# Homo sapiens SHISA7 – Protein shisa-7

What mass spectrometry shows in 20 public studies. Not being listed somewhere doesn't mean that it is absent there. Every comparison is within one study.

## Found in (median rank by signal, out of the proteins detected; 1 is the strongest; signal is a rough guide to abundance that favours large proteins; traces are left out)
* CA1 region of hippocampus; rank 1400 of 5300 (1 study)
* perirhinal cortex; rank 1300 of 4900 (1 study)
* cerebrospinal fluid; rank 680 of 1200 (2 studies, 590 to 770)
* entorhinal cortex; rank 1400 of 4800 (1 study)
* urine; rank 990 of 1900 (4 studies, 700 to 1200)
* hippocampus; rank 1600 of 4200 (3 studies, 1300 to 1900)
* prefrontal cortex; rank 3100 of 8500 (1 study)
* premotor cortex; rank 2100 of 3700 (1 study)
* temporal cortex; rank 2500 of 4800 (2 studies, 2300 to 2800)
* cerebral cortex; rank 2900 of 5600 (3 studies, 2600 to 4100)

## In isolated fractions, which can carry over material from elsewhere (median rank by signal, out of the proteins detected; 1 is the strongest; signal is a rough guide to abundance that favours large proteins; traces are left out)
* angular gyrus, sarkosyl-insoluble fraction; rank 1300 of 7500 (1 study)

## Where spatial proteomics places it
* plasma membrane (UniProt gives postsynaptic density membrane); iNeurons

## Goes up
* day 21 of neuronal differentiation vs undifferentiated iPSCs, in human KOLF2.1J iPSCs differentiated into neurons in culture: quantified only in day 21 (n=5)

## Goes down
* H1N1 (MOI 5, 48 h) vs mock infection, in human iPSC-derived (KOLF2.1J) neurons differentiated for 21 days: 1.9-fold (n=3)
* semantic dementia vs non-demented controls, in laser-microdissected grey matter of temporal cortex from human post-mortem brain: 2.3-fold (n=22)